## Arabidopsis thaliana PUX2 – Plant UBX domain-containing protein 2 [Q9ZU93]

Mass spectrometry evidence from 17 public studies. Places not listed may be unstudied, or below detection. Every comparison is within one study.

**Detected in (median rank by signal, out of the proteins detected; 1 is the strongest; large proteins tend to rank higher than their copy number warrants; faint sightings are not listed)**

- cultured cells [rank 1800 of 3100 (2 studies, 1600 to 2000)]
- cell suspension culture [rank 2300 of 4800 (1 study)]
- whole plant [rank 3800 of 8500 (2 studies, 3000 to 4700)]
- leaf [rank 2800 of 4300 (1 study)]
- root [rank 3100 of 4800 (3 studies, 3100 to 5400)]
- seedling [rank 3700 of 6200 (4 studies, 1800 to 4500)]
- seed [rank 4400 of 7800 (1 study)]

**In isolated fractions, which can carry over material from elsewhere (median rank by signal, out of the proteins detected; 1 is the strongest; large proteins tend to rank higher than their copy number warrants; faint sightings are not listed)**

- cultured cells, clathrin-coated vesicles [rank 520 of 3400 (1 study)]

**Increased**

- pNHP1 line vs wild type — leaves of 28-day-old Arabidopsis thaliana plants — 2.8× (n=3)
- pNHP2 line vs wild type — leaves of 28-day-old Arabidopsis thaliana plants — 2.7× (n=3)
- nitrogen starvation vs control with nitrogen, in atg5 knockout — Arabidopsis thaliana plants — 1.9× (n=4)

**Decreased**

- nitrogen starvation vs control with nitrogen — Arabidopsis thaliana Col-0 plants — 1.7× (n=4)

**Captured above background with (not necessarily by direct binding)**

- CASP1-TurboID vs cytosolic TurboID — streptavidin pull-downs from roots of Arabidopsis thaliana seedlings fed biotin — 13× (n=3)